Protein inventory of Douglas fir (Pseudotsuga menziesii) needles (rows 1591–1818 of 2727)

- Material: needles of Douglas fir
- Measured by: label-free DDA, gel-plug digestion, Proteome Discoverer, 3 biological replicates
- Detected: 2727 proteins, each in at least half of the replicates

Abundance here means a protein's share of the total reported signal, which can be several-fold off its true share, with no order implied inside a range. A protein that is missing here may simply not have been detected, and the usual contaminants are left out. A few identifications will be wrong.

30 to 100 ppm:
PSME_00002092-RA (heat shock protein 83-like); PSME_00005462-RA (leucine-rich repeat extensin-like protein 5); PSME_00005592-RA (26S proteasome non-ATPase regulatory subunit 6); PSME_00006399-RA (5'-adenylylsulfate reductase 3, chloroplastic); PSME_00010571-RA (tubulin alpha chain); PSME_00012047-RA (dicarboxylate transporter 1, chloroplastic-like); PSME_00013115-RA; PSME_00014555-RA (transcription factor BTF3 homolog 4-like isoform X2); PSME_00018679-RA (70 kDa peptidyl-prolyl isomerase-like isoform X1); PSME_00022417-RA (protein FLX-like 1); PSME_00026748-RA (Multimeric translocon complex in the outer envelope membrane 132); PSME_00029410-RA (Glycosyl hydrolase of Uncharacterized protein function (DUF1680), putative isoform 1); PSME_00032843-RA (hexokinase-1-like); PSME_00041425-RA (annexin D1); PSME_00043417-RA (probable 6-phosphogluconolactonase 4, chloroplastic-like); PSME_00045612-RA (ABC transporter F family member 4-like); PSME_00046252-RA (glutathione S-transferase U17-like); PSME_00048091-RA (hydroquinone glucosyltransferase-like); PSME_00048254-RA (60S ribosomal protein L32-1).

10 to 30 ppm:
PSME_00000128-RA (protein RRP45A); PSME_00000130-RA (indole-3-glycerol phosphate synthase, chloroplastic-like); PSME_00000191-RA (probable receptor-like protein kinase At5g15080); PSME_00000265-RA (xylose isomerase); PSME_00000380-RA (histone H2B-like); PSME_00000474-RA (mitotic checkpoint protein BUB3.1); PSME_00000479-RA (DNA helicase, TBP-interacting protein); PSME_00000781-RA (DNA gyrase subunit A); PSME_00001219-RA (putative formamidase C869.04 isoform X2); PSME_00001282-RA (ZCN9 protein); PSME_00001498-RA (glucan endo-1,3-beta-glucosidase 7); PSME_00001502-RA (laccase-1).
PSME_00001932-RA (alanine aminotransferase 2, mitochondrial-like); PSME_00001960-RA (CTP synthase-like isoform X2); PSME_00002215-RA (clathrin light chain 2); PSME_00002298-RA (GDSL esterase/lipase CPRD49); PSME_00002595-RA (3-methyl-2-oxobutanoate hydroxymethyltransferase 1, mitochondrial-like); PSME_00002622-RA (dnaJ homolog subfamily B member 4-like); PSME_00002692-RA (L-ascorbate oxidase homolog); PSME_00002720-RA (40S ribosomal protein S14); PSME_00003097-RA (Mitogen-activated protein kinase kinase 6); PSME_00003123-RA (glucose and ribitol dehydrogenase homolog 1-like precursor); PSME_00003134-RA (WD-40 repeat-containing protein MSI4-like); PSME_00003206-RA (pre-mRNA-processing factor 39).
PSME_00003492-RA (polyadenylate-binding protein 2); PSME_00003605-RA (asparagine--tRNA ligase, cytoplasmic 1 isoform X2); PSME_00003830-RA; PSME_00003906-RA (D-glycerate 3-kinase, chloroplastic); PSME_00003915-RA (ENOYL-ACP REDUCTASE 1 family protein); PSME_00003972-RA (ABC transporter F family member 3); PSME_00004120-RA (translocon-associated protein, beta subunit precursor, putative); PSME_00004180-RA (probable 26S proteasome non-ATPase regulatory subunit 3); PSME_00004358-RA (serine hydroxymethyltransferase 4 isoform X1); PSME_00004931-RA (SGS domain-containing protein isoform 1); PSME_00005300-RA (carbamoyl-phosphate synthase large chain, chloroplastic-like); PSME_00005401-RA (glutamine--tRNA ligase).
PSME_00005428-RA (glycerophosphodiester phosphodiesterase GDPDL6); PSME_00005503-RA (12-oxophytodienoate reductase 2-like isoform X1); PSME_00005538-RA (histone H2AX-like); PSME_00005937-RA (calnexin homolog); PSME_00006091-RA (THUMP domain-containing protein 1 homolog); PSME_00006219-RA (4-coumarate--CoA ligase-like 7); PSME_00006443-RA (4-coumarate--CoA ligase-like 5); PSME_00007157-RA (bark storage protein A-like isoform X1); PSME_00007346-RA (DNA-directed RNA polymerase II subunit RPB2); PSME_00007411-RA (14 kDa zinc-binding protein); PSME_00007528-RA (universal stress protein A-like protein); PSME_00007531-RA (translationally-controlled tumor protein homolog).
PSME_00007847-RA (AP-2 complex subunit alpha-1); PSME_00007869-RA (isocitrate lyase); PSME_00007870-RA (THO complex subunit 4D); PSME_00008044-RA (ubiquitin carboxyl-terminal hydrolase 12 isoform X2); PSME_00008307-RA (BAG family molecular chaperone regulator 4 isoform X1); PSME_00008320-RA (probable pectinesterase/pectinesterase inhibitor 51); PSME_00008845-RA (elongation factor 1-gamma 2-like); PSME_00008870-RA (allene oxide synthase, chloroplastic-like); PSME_00009105-RA (rab family GTPase); PSME_00009106-RA (dynamin-related protein 3A); PSME_00009107-RA (dynamin-related protein 3A); PSME_00009289-RA (protochlorophyllide reductase).
PSME_00009571-RA (alpha-L-arabinofuranosidase 1); PSME_00009697-RA (RNA-binding protein 8A); PSME_00009861-RA (31 kDa ribonucleoprotein, chloroplastic); PSME_00009974-RA (Cyanate hydratase, putative); PSME_00010082-RA (tropinone reductase homolog At1g07440-like isoform X2); PSME_00010312-RA (pyruvate dehydrogenase, putative); PSME_00010361-RA (alpha-glucan water dikinase, chloroplastic-like); PSME_00010499-RA (nodal modulator 3); PSME_00010581-RA (nardilysin); PSME_00010583-RA (zinc-binding alcohol dehydrogenase domain-containing protein 2); PSME_00010814-RA (DEAD-box ATP-dependent RNA helicase 20); PSME_00010837-RA (vesicle-associated membrane protein 711).
PSME_00011005-RA (importin beta-like SAD2); PSME_00011205-RA (alcohol dehydrogenase 1); PSME_00011464-RA (mitogen-activated protein kinase 1-like); PSME_00011536-RA (26S proteasome non-ATPase regulatory subunit 7 homolog A); PSME_00011543-RA (uninformative); PSME_00011670-RA (putative clathrin assembly protein At5g35200); PSME_00012066-RA (dynamin-related protein 4C-like); PSME_00013320-RA (Coatomer subunit beta-1); PSME_00013700-RA (probable receptor-like protein kinase At1g67000 isoform X2); PSME_00013828-RA (beta-adaptin-like protein C); PSME_00013867-RA (nucleosome assembly protein family); PSME_00014359-RA (beta-fructofuranosidase, insoluble isoenzyme CWINV1).
PSME_00014795-RA (ubiquitin-conjugating enzyme E2 variant 1D); PSME_00014843-RA (SKP1-like protein 1A); PSME_00015981-RA (ABC transporter F family member 1-like); PSME_00016739-RA (bifunctional protein FolD 2); PSME_00017292-RA (3-deoxy-manno-octulosonate cytidylyltransferase, mitochondrial-like); PSME_00017414-RA (peroxidase 41-like); PSME_00017472-RA (large proline-rich protein BAG6-like); PSME_00017784-RA (eukaryotic translation initiation factor 3 subunit B); PSME_00018037-RA (Phosphoglycerate mutase family protein); PSME_00018127-RA (4-hydroxy-tetrahydrodipicolinate synthase, chloroplastic-like); PSME_00018453-RA (flowering time control protein FCA-like isoform X5); PSME_00018818-RA (7-deoxyloganetin glucosyltransferase).
PSME_00019301-RA (DEAD-box ATP-dependent RNA helicase 8); PSME_00019311-RA (nicotinate phosphoribosyltransferase isoform X2); PSME_00020335-RA (syntaxin-22); PSME_00021291-RA (phosphoenolpyruvate carboxylase 4-like); PSME_00021893-RA (not_annotated); PSME_00022248-RA (carotenoid 9,10(9',10')-cleavage dioxygenase); PSME_00022751-RA (60S acidic ribosomal protein P2-like); PSME_00023597-RA (U-box domain-containing protein 30); PSME_00023630-RA (caffeoylshikimate esterase-like isoform X1); PSME_00023672-RA (eukaryotic translation initiation factor 3 subunit B-like); PSME_00023998-RA (zinc ion-binding protein, putative); PSME_00024193-RA (coatomer subunit alpha-1).
PSME_00024376-RA (mitogen-activated protein kinase kinase 6); PSME_00024602-RA (patellin-3); PSME_00025431-RA (probable LRR receptor-like serine/threonine-protein kinase At1g56130); PSME_00025493-RA (TBC1 domain family member 13-like); PSME_00025512-RA (cell division control protein 48 homolog D); PSME_00025526-RA (alcohol dehydrogenase-like 4); PSME_00026049-RA (not_annotated); PSME_00026098-RA (fimbrin-2); PSME_00026488-RA (Alpha-amylase isozyme 2A); PSME_00026925-RA (ubiquitin-conjugating enzyme E2 36-like); PSME_00027493-RA (stem-specific protein TSJT1-like); PSME_00027527-RA (protein NETWORKED 1A).
PSME_00027753-RA (dihydroorotase, mitochondrial-like isoform X1); PSME_00028000-RA (thioredoxin H-type-like); PSME_00028350-RA (protein TIC 100); PSME_00028525-RA (bifunctional protein FolD 4, chloroplastic isoform X1); PSME_00028527-RA (lysosomal Pro-X carboxypeptidase isoform X1); PSME_00028690-RA (probable serine/threonine-protein kinase At4g35230); PSME_00028919-RA (probable signal peptidase complex subunit 2); PSME_00029358-RA (1-deoxy-D-xylulose 5-phosphate reductoisomerase, chloroplastic); PSME_00030114-RA (peroxidase 12-like); PSME_00030912-RA (eukaryotic translation initiation factor 3 subunit F); PSME_00030982-RA (probable acyl-CoA dehydrogenase IBR3); PSME_00031543-RA (40S ribosomal protein S2-2-like).
PSME_00031628-RA (60S ribosomal protein L6-like); PSME_00032232-RA (glutathione-dependent formaldehyde dehydrogenase); PSME_00032826-RA (nitrilase/nitrile hydratase NIT4A-like protein); PSME_00032897-RA (aldose 1-epimerase-like); PSME_00032969-RA (GEM-like 1); PSME_00032984-RA (serine carboxypeptidase-like 27); PSME_00033245-RA (dihydroflavonol-4-reductase); PSME_00033648-RA (small nuclear ribonucleoprotein E isoform X1); PSME_00033945-RA (aspartic proteinase nepenthesin-2); PSME_00034449-RA (G2484-1 protein, putative isoform 1); PSME_00035525-RA (EH domain-containing protein 1-like isoform X2); PSME_00035569-RA (peroxisomal membrane protein PEX14-like isoform X3).
PSME_00035580-RA (NHP2-like protein 1); PSME_00037049-RA (DEAD-box ATP-dependent RNA helicase 37-like); PSME_00037112-RA (fructose-bisphosphate aldolase class-II protein); PSME_00037307-RA (ornithine aminotransferase, mitochondrial-like); PSME_00037713-RA (40S ribosomal protein S15-like); PSME_00038023-RA (ribulose bisphosphate carboxylase/oxygenase activase 2, chloroplastic isoform X2); PSME_00038475-RA (isocitrate dehydrogenase); PSME_00038713-RA (LOW QUALITY PROTEIN: serine/threonine-protein kinase ATR-like); PSME_00039051-RA (dirigent protein 11-like); PSME_00039587-RA (ALG-2 interacting protein X); PSME_00039672-RA (stress-related protein-like); PSME_00040415-RA (ATP-dependent RNA helicase-like protein DB10).
PSME_00040941-RA (endoglucanase 20 isoform X2); PSME_00041404-RA (shikimate O-hydroxycinnamoyltransferase-like); PSME_00041841-RA ((R,S)-reticuline 7-O-methyltransferase-like); PSME_00042297-RA (glutathione s-transferase, putative); PSME_00042409-RA (60S ribosomal protein L7-2); PSME_00042446-RA (syntaxin-52); PSME_00042482-RA (erlin-2-B); PSME_00042725-RA (60S ribosomal protein L26-1); PSME_00042848-RA (putative 3,4-dihydroxy-2-butanone kinase); PSME_00042998-RA (ankyrin repeat and SAM domain-containing protein 6 isoform X1); PSME_00043255-RA (probable polyamine oxidase 5); PSME_00043538-RA (Vacuolar protein sorting-associated protein 62).
PSME_00043806-RA (GDP-mannose 3,5-epimerase 2); PSME_00044462-RA (CO(2)-response secreted protease); PSME_00044523-RA (protein COBRA-like isoform X1); PSME_00044559-RA (Quinone reductase family protein); PSME_00044729-RA (persulfide dioxygenase ETHE1 homolog, mitochondrial isoform X3); PSME_00044806-RA (thioredoxin X, chloroplastic); PSME_00045315-RA (protein CYPRO4); PSME_00045496-RA (3-oxo-Delta(4,5)-steroid 5-beta-reductase); PSME_00045632-RA (Multimeric translocon complex in the outer envelope membrane 132); PSME_00047416-RA; PSME_00047495-RA (Delta(3,5)-Delta(2,4)-dienoyl-CoA isomerase); PSME_00047891-RA (isopentenyl diphosphate isomerase).
PSME_00047906-RA (ferredoxin--NADP reductase, putative); PSME_00048240-RA (cytochrome P450 71A1-like); PSME_00048296-RA (protein HOTHEAD-like); PSME_00048508-RA (peroxidase 12); PSME_00048815-RA (DNA-directed RNA polymerases II, IV and V subunit 3); PSME_00049394-RA (ROP interactive partner 5 isoform 2); PSME_00049467-RA (non-specific phospholipase C1); PSME_00050078-RA (small heat shock protein, chloroplastic-like); PSME_00050139-RA (protein HOTHEAD-like); PSME_00050248-RA (Sar1-family small GTPase); PSME_00050400-RA (dnaJ homolog subfamily B member 4); PSME_00050456-RA (single-stranded DNA-binding protein, mitochondrial).
PSME_00051096-RA; PSME_00051116-RA (delta(3,5)-Delta(2,4)-dienoyl-CoA isomerase, mitochondrial-like); PSME_00051546-RA (cysteine-rich repeat secretory protein 55-like); PSME_00051846-RA (eukaryotic peptide chain release factor subunit 1-3); PSME_00052104-RA (protein mago nashi homolog); PSME_00052240-RA (zeatin O-glucosyltransferase-like); PSME_00053340-RA (alpha,alpha-trehalose-phosphate synthase); PSME_00053923-RA (lipoamide acyltransferase component of branched-chain alpha-keto acid dehydrogenase complex, mitochondrial isoform X2); PSME_00054019-RA (probable cinnamyl alcohol dehydrogenase 1); PSME_00054207-RA (Late embryogenesis abundant protein-related / LEA protein-related, putative); PSME_00054246-RA (protein fluG isoform X2); PSME_00054975-RA (arogenate dehydratase 3, chloroplastic).
PSME_00055364-RA (DUF1262 family protein); PSME_00056370-RA (esterase/lipase/thioesterase family protein); PSME_00056852-RA (trafficking protein particle complex subunit 12); PSME_00056854-RA (glycylpeptide N-tetradecanoyltransferase 1); PSME_00056929-RA (alpha-1,4-glucan-protein synthase).